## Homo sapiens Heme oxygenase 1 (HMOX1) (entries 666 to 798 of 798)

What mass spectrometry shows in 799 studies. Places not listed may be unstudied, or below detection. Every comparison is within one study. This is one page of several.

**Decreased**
embryoid bodies differentiated from human hi12 iPSCs vs human hi12 induced pluripotent stem cells | embryoid bodies vs iPSCs | 1.8x (n=3)
embryoid bodies differentiated from human H9 embryonic stem cells vs human H9 embryonic stem cells | embryoid body differentiation vs undifferentiated stem cells | 1.6x (n=3)
human H1944 lung adenocarcinoma cells grown after hormone deprivation | hydrocortisone (2.75 µM, 48 h) vs vehicle | 3.9x (n=3)
human HEK293T cells | chronic heat stress 39 °C for 1 day vs 37 °C, wild type | 1.5x (n=3)
human HEK293T cells | chronic heat stress 39 °C for 4 days vs 37 °C, wild type | 1.7x (n=3)
human HEK293T cells | chronic heat stress 39 °C for 1 day vs 37 °C, Hsp90α knockout | 2.9x (n=3)
human HEK293T cells | chronic heat stress 39 °C for 4 days vs 37 °C, Hsp90α knockout | 2.3x (n=3); this study has 2 more such comparisons
hepatic progenitor cells (day 9 of differentiation) derived from human embryonic stem cells | HNF4A DNA-binding domain deletion vs wild type, at day 9 | 24x (n=4)
3D spheroids of primary human hepatocytes | serum-free substitute vs fetal bovine serum at seeding, 1 week culture | 1.6x (n=4)
human HFFF-TERT telomerase-immortalised foreskin fibroblasts | MVA infection (12 h) vs mock-infected | 1.5x (n=2)
human HFFF-TERT telomerase-immortalised foreskin fibroblasts | MVA infection (18 h) vs mock-infected | 1.5x (n=2)
human Huh7 hepatoma cells | SARS-CoV infection (48 h) vs mock | 1.4x (n=3)
human IMR90 lung fibroblasts | replicative senescent vs proliferative cells | 1.8x (n=4)
human hiPSC-derived Ngn2-induced neurons vs human hiPSCs | Ngn2-induced neurons (18 days) vs hiPSCs | 7.2x (n=2)
H9 human embryonic stem cells differentiating into induced neurons by NGN2 induction | day 1 vs day 0 of neuronal differentiation | 2.6x (n=2)
H9 human embryonic stem cells differentiating into induced neurons by NGN2 induction | day 2 vs day 0 of neuronal differentiation | 5.5x (n=2)
H9 human embryonic stem cells differentiating into induced neurons by NGN2 induction | day 4 vs day 0 of neuronal differentiation | 6.7x (n=2)
H9 human embryonic stem cells differentiating into induced neurons by NGN2 induction | day 6 vs day 0 of neuronal differentiation | 6.7x (n=2); this study has 3 more such comparisons
human iPSC-derived NGN2-induced glial-free excitatory neurons (igNeurons) differentiated from iPSCs | 9 days of differentiation vs undifferentiated iPSCs | 11x (n=3)
human iPSC-derived NGN2-induced glial-free excitatory neurons (igNeurons) differentiated from iPSCs | day 40 neurons vs undifferentiated iPSCs | 87x (n=3)
human iPSC-derived cells carrying doxycycline-inducible NGN2, cultured feeder-free | day 7 of neuronal induction vs undifferentiated iPSCs | 2.3x (n=3)
human iPSC-derived cells carrying doxycycline-inducible NGN2, cultured feeder-free | day 14 of neuronal induction vs undifferentiated iPSCs | 4.4x (n=3)
human induced pluripotent stem cells 201B7 vs human dermal fibroblasts HDF1388 in culture | iPSC 201B7 vs parental dermal fibroblasts | 4.8x (n=3)
human ChiPS4 induced pluripotent stem cells | ML792 (400 nM, 48 h) vs DMSO vehicle | 4.7x (n=4)
human iPSC-derived cardiomyocytes | day 60 vs day 5 of maturation, wild type | quantified only in WT day 5 (n=3)
human iPSC-derived endothelial cells vs human induced pluripotent stem cells | iPSC-derived endothelial cells (day 21) vs undifferentiated iPSCs | 3.6x (n=3)
human induced pluripotent stem cells differentiated into keratinocytes in culture | day 17 of differentiation vs day 0 | 11x (n=5)
human KOLF2.1J iPSCs differentiated into neurons in culture | day 3 of neuronal differentiation vs undifferentiated iPSCs | 2.7x (n=5)
human KOLF2.1J iPSCs differentiated into neurons in culture | day 7 of neuronal differentiation vs undifferentiated iPSCs | 3x (n=5)
human KOLF2.1J iPSCs differentiated into neurons in culture | day 10 of neuronal differentiation vs undifferentiated iPSCs | 12x (n=5)
human KOLF2.1J iPSCs differentiated into neurons in culture | day 14 of neuronal differentiation vs undifferentiated iPSCs | 6.5x (n=5); this study has 2 more such comparisons
human NGN3-inducible iPSC-derived neurons (NGN3m line) differentiated in culture | day 1 vs day 0 of doxycycline-induced NGN3 differentiation | 3.1x (n=3)
human NGN3-inducible iPSC-derived neurons (NGN3m line) differentiated in culture | day 3 vs day 0 of doxycycline-induced NGN3 differentiation | 4.8x (n=3)
human JMSU1 bladder cancer cells | erdafitinib-resistant vs parental | 2.6x (n=3)
human K029A melanoma cells | chronic BRAF-inhibitor resistant vs parental, both DMSO-treated | 8.7x (n=3)
immortalized human KM155C25 skeletal muscle satellite cells | differentiation day 4 (96 h) vs proliferating myoblasts (day -1) | 1.4x (n=3)
liver tissue from patients with hepatocellular carcinoma | hepatocellular carcinoma tumor vs adjacent non-tumor tissue | 2.6x (n=124)
IL-2 expanded human MAIT cells isolated from blood and cultured | stimulation (anti-CD3/CD28, IL-12, IL-18, 18 h) vs IL-2 only | 1.8x (n=4)
human MD55A3 melanoma cells | IFNγ (250 U/ml, 48 h) vs untreated | quantified only in Untreated (n=2)
single human MDA cells | fixed for 24 h (1) vs fresh | 3.6x (n=19)
human MDA-MB-231 breast cancer cells | WEHI-092 (10 µM, 24 h) vs DMSO | 1.8x (n=4)
human MO3.13 oligodendroglial cell line | PMA vs untreated | 1.7x (n=3)
CD14+ monocytes purified from human peripheral blood and cultured 4 h in RPMI with 5% FCS | LPS (100 ng/ml, 4 h) vs unstimulated | 1.7x (n=5)
human monocyte-derived dendritic cells differentiated in culture from blood monocytes | LPS (4 h) vs untreated | 1.9x (n=5)
in vitro polarized macrophages derived from blood monocytes of healthy donors | M1 polarization (LPS + IFN-gamma) vs M2 polarization (IL-4 + IL-13) | 7.7x (n=3)
primary human myotubes differentiated in culture from skeletal muscle myoblasts in serum-free medium | IGF1 supplementation vs none, day 3 of differentiation | 1.7x (n=4)
primary human myotubes differentiated in culture from skeletal muscle myoblasts in serum-free medium | IGF1 supplementation vs none, day 5 of differentiation | 1.7x (n=4)
primary human myotubes differentiated in culture from skeletal muscle myoblasts in serum-free medium | IGF1 supplementation vs none, day 9 of differentiation | 1.7x (n=4)
primary human myotubes differentiated in culture from skeletal muscle myoblasts in serum-free medium | IGF1 supplementation vs none, day 10 of differentiation | 1.7x (n=4); this study has 2 more such comparisons
human NB4 promyelocytic leukemia cells differentiated with ATRA for 7 days | SKAP2 knockout vs wild type | 2.7x (n=3)
human NCI-H1944 lung adenocarcinoma cells | IFN-γ (24 h) vs no IFN-γ, both with negative control siRNA | 1.5x (n=3)
human NCI-H1944 lung adenocarcinoma cells | IFN-γ (48 h) vs no IFN-γ, both with negative control siRNA | 2.1x (n=3)
human NCI-H1944 lung adenocarcinoma cells | IFN-γ (24 h) vs no IFN-γ, both with PTP4A1 siRNA | 1.4x (n=3)
human NCI-H1944 lung adenocarcinoma cells | IFN-γ (48 h) vs no IFN-γ, both with PTP4A1 siRNA | 1.5x (n=3)
human NCI-H660 cells | compound T (48 h) vs DMSO | 2x (n=3)
human OCI-Ly8 diffuse large B cell lymphoma cells | DOT1L inhibitor plus EZH2 inhibitor vs DMSO | 1.6x (n=4)
human PANC-1 pancreatic carcinoma cells | vvDD-IL15 vaccinia virus infection vs mock | 1.3x (n=4)
human PaTu-8988T pancreatic cancer cells | 5 uM brequinar (24 h) vs DMSO | 1.8x (n=3)
human PC3 prostate cancer cells vs human RWPE-1 benign prostate epithelial cells | PC3 prostate cancer cells vs benign RWPE-1 cells, both in MEM | 1.6x (n=3)
human ReNcell neural stem cells differentiated into neurons | day 3 vs day 0 of neuronal induction, 2D culture | 1.9x (n=2)
human ReNcell neural stem cells differentiated into neurons | day 8 vs day 0 of neuronal induction, 2D culture | 1.9x (n=2)
human ReNcell neural stem cells differentiated into neurons | day 18 vs day 0 of neuronal induction, 2D culture | 1.9x (n=2)
human induced pluripotent stem cell-derived retinal pigment epithelium monolayers | 48 h after enzymatic dissociation vs undissociated monolayer | 1.6x (n=3)
human RKO colon carcinoma cells | vemurafenib-resistant vs vemurafenib-sensitive parental cells | 2.2x (n=7)
human RPE1 cells arrested in G1 with palbociclib | palbociclib 6 days vs 2 days | 1.5x (n=3)
human SH-SY5Y neuroblastoma cells | differentiated vs undifferentiated, wild type | quantified only in Undiff WT (n=3)
sonicate fluid from arthroplasty components removed at revision surgery from people | periprosthetic joint infection vs non-infectious arthroplasty failure | 5.5x (n=24)
human pluripotent stem cells differentiating into cerebral organoids | 1 day vs 0 min of differentiation | 1.6x (n=4)
human pluripotent stem cells differentiating into cerebral organoids | 4 days vs 0 min of differentiation | 2.7x (n=4)
human pluripotent stem cells differentiating into cerebral organoids | 8 days vs 0 min of differentiation | 2.7x (n=4)
PMA-differentiated human THP-1 macrophages | MVA infection (12 h) vs mock-infected (12 h) | 3.2x (n=2)
PMA-differentiated human THP-1 macrophages | MVA infection with cytosine arabinoside (12 h) vs mock-infected (12 h) | 2.9x (n=2)
human THP-1 macrophages | OPE mixture 1:20,000 vs vehicle | 2.7x (n=3)
PMA-differentiated human THP-1 macrophages | M2-like polarization (IL-4 + IL-13) vs M0 macrophages | 1.6x (n=3)
human U251 glioblastoma cells | 10 µM ALGERNON (72 h) vs untreated | 2.2x (n=3)

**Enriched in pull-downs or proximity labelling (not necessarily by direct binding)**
avidin pull-downs of the soluble fraction from human A549 cells | ILS-1 probe with UV crosslinking vs DMSO | 2.5x (n=6)
avidin pull-downs of the soluble fraction from human A549 cells | ILS-1 probe vs DMSO | 2.6x (n=6)
anti-HA pull-downs from human A549 cells expressing HA-tagged viral proteins | HA-SARS-CoV-2 ORF3 pull-down vs control pull-down | 6.9x (n=4)
anti-HA pull-downs of ER-enriched post-mitochondrial fractions from human A549 cells | calnexin-HA pull-down vs untagged-cell pull-down, mock-infected | 3.3x (n=6)
pull-downs with NeutrAvidin beads from lysates of human bone marrow stromal cells | 6psHA pull-down vs biotin alone | quantified only in 6psHA (n=5)
human cerebrospinal fluid peptides in the flow-through of mixed-mode anion exchange glycopeptide enrichment | nanoparticle set A enrichment vs no nanoparticles | quantified only in Nanoparticle A (n=2)
human cerebrospinal fluid peptides in the flow-through of mixed-mode anion exchange glycopeptide enrichment | nanoparticle set B enrichment vs no nanoparticles | quantified only in Nanoparticle B (n=2)
GFP pull-downs from human cultured epithelial cells | TXNDC15-GFP pull-down vs control IP | 320x (n=2)
anti-V5 nanobody pull-downs from Toxoplasma gondii ME49-infected human foreskin fibroblasts | V5-MOSPD2 pull-down vs untagged control pull-down | quantified only in V5-MOSPD2 bait (n=2)
anti-FLAG pull-downs from human HEK293T cells | FLAG-GABARAPL1 pull-down vs control | quantified only in GABARAPL1 WT (n=2)
Strep-Tactin pull-downs from human HEK293T whole cell extract | Strep-tagged ubiquitin pull-down vs empty beads | quantified only in Ub wild type (n=3)
Af1521 macrodomain pull-downs from human HEK293T cells expressing YFP-PARP14 vs empty control-bead pull-downs from human HEK293T cells expressing YFP-PARP14 | Af1521 beads vs empty beads, with wild-type PARP14 expressed | quantified only in WT Af1521 (n=5, technical repeats)
anti-GFP pull-downs from human HEK293T cells | ALMS1-sfGFP pull-down vs untagged control pull-down | 2.4x (n=7)
human HEK293T cells expressing EMC3-mScarlet epitope-tag constructs | ER-tag anti-HA IP vs control-tag IP | 28x (n=3)
streptavidin pull-downs from ER membrane fractions of human HEK293T cells treated with oleic acid | TurboID-TMEM120A vs TurboID-NES | 9x (n=3)
anti-His pull-downs from human HEK293T Flp-In T-REx cells after DSP cross-linking and digitonin lysis | AFG3L2 E408Q-His pull-down vs cells without His-tagged bait | 3.6x (n=4)
GFP-Trap pull-downs from lentivirally transduced human HUVECs | mEGFP-SEC22B pull-down vs mEGFP alone pull-down | 8.1x (n=3)
GFP-Trap pull-downs from human RPE1-hTERT cells expressing GFP-LEO1 | GFP-LEO1 pull-down vs blocked beads, untreated cells | 2.4x (n=4)
anti-GFP nanobody pull-downs from nuclear extracts of human U2OS cells | YFP-PML pull-down vs wild-type control pull-down, both untreated | quantified only in YFP-PML untreated (n=4)

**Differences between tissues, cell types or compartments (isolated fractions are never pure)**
Homo sapiens | cultured fibroblasts vs cultured keratinocytes | 18x higher (n=5)
Homo sapiens | embryonic stem cells vs foreskin fibroblasts | 2.8x lower (n=3)
Homo sapiens | fibroblasts vs embryonic stem cells | 5.5x higher (n=3)
laser-capture microdissected formalin-fixed lung tissue from humans | fibroblastic foci vs IPF alveoli | 5.3x lower (n=12)
Homo sapiens | fibroblasts vs iPSCs | 2.3x higher (n=3)
Homo sapiens | foreskin fibroblasts vs H9 embryonic stem cells | 1.8x higher (n=3)
Homo sapiens | foreskin fibroblasts vs HS980 embryonic stem cells | 2.1x higher (n=3)
Homo sapiens foreskin fibroblasts | nuclear vs cytoplasmic fraction, mock-infected | 1.8x lower (n=3)
Homo sapiens hCMEC/D3 cells | plasma membrane vs crude membrane in hCMEC/D3 cells | 1.5x lower (n=3)
Homo sapiens | immortalized HCMEC/D3 cells vs primary HBMVEC | 3.3x lower (n=3)
human HEK293T cells expressing cleavable epitope-tagged REEP5 | microsomes vs cell lysate | 2.5x higher (n=3)
Homo sapiens | HepG2 cells vs PH5CH hepatocytes | 4.4x higher (n=3)
Homo sapiens | HLE cells vs PH5CH hepatocytes | 7.8x higher (n=3)
Homo sapiens | HT-29 cells vs iPSCs | 1.5x lower (n=3)
Homo sapiens | Huh-7 Lunet hepatoma cells vs HEK293 cells | 2.8x lower (n=4)
Homo sapiens | PC3 vs 22RV1 cells, both vehicle controls in full medium | 3.9x lower (n=2)
Homo sapiens | fibroblast-like synoviocytes vs mesenchymal stromal cells | 2.6x higher (n=5)
Homo sapiens | visceral vs subcutaneous adipose tissue | 1.8x lower (n=32)

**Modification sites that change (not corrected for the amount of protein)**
K149 GlyGly(K) remnant of ubiquitin and ISG15 conjugation (P09601): lipid droplets isolated from oleic acid-treated, Mycobacterium tuberculosis-infected human THP-1 macrophages | ISG15 knockdown vs control | quantified only in Control (n=3)
K39 GlyGly(K) remnant of ubiquitin and ISG15 conjugation (P09601): lipid droplets isolated from oleic acid-treated, Mycobacterium tuberculosis-infected human THP-1 macrophages | ISG15 knockdown vs control | 13x lower (n=3)
S188 phosphorylation (P09601): human hepatocellular carcinoma cells, phosphopeptide-enriched | glucagon vs vehicle | 2.1x higher (n=4)
S229 phosphorylation (P09601): human 5637 bladder cancer cells | hypoxia and glucose deprivation vs normoxia and glucose-replete | 3.6x higher (n=3)
S229 phosphorylation (P09601): human BE(2)-C MYCN-amplified neuroblastoma cells | MitoQ vs untreated | quantified only in MitoQ (n=3)
S229 phosphorylation (P09601): FACS-sorted erythroid cells from in vitro differentiation of human CD34+ hematopoietic stem and progenitor cells | orthochromatic stage vs polychromatophilic stage | 18x higher (n=4)
S229 phosphorylation (P09601): human NCI-H358 lung cancer cells | MRTX1257 (24 h) vs DMSO | 1.3x higher (n=4)
S229 phosphorylation (P09601): human foreskin fibroblast HFF-1 cells | monkeypox virus infection (24 h) vs mock | 1.8x higher (n=5)
S229 phosphorylation (P09601): human MM.1S multiple myeloma cells | 18 nM carfilzomib (24 h) vs DMSO | 19x higher (n=3)
S229 phosphorylation (P09601): human PANC-1 pancreatic carcinoma cells | vvDD-IL2 vaccinia virus infection vs mock | 1.3x lower (n=4)
S229 phosphorylation (P09601): differentiated human SGBS adipocytes at day 12 | 2 µM rosiglitazone vs solvent control | 3.2x higher (n=4)
S229 phosphorylation (P09601): differentiated human SGBS adipocytes at day 12 vs human SGBS preadipocytes | differentiated adipocytes (solvent) vs preadipocytes | 2.7x higher (n=4)
S229 phosphorylation (P09601): human pluripotent stem cells differentiating into cerebral organoids | 1 day vs 0 min of differentiation | 1.6x lower (n=4)
S229 phosphorylation (P09601): human pluripotent stem cells differentiating into cerebral organoids | 4 days vs 0 min of differentiation | 2.3x lower (n=4)
S229 phosphorylation (P09601): human pluripotent stem cells differentiating into cerebral organoids | 8 days vs 0 min of differentiation | 2.6x lower (n=4)
S231 phosphorylation (P09601): differentiated human SGBS adipocytes at day 12 | 2 µM rosiglitazone vs solvent control | 3.7x higher (n=4)
S231 phosphorylation (P09601): differentiated human SGBS adipocytes at day 12 vs human SGBS preadipocytes | differentiated adipocytes (solvent) vs preadipocytes | 3x higher (n=4)
T252 phosphorylation (P09601): human cardiac myocytes (HCM) in culture | 10% serum (10 min) vs untreated | 2.9x higher (n=4)
T252 phosphorylation (P09601): human PANC-1 pancreatic carcinoma cells | vvDD-IL2 vaccinia virus infection vs mock | 2x lower (n=4)
T252 phosphorylation (P09601): human RPE-1 retinal pigment epithelial cells | DYRK1A(WT)-SFB overexpression vs parental | 2x lower (n=4)
T252 phosphorylation (P09601): human RPE-1 retinal pigment epithelial cells | kinase-dead DYRK1A(K188R)-SFB vs wild-type DYRK1A-SFB overexpression | 1.6x higher (n=4)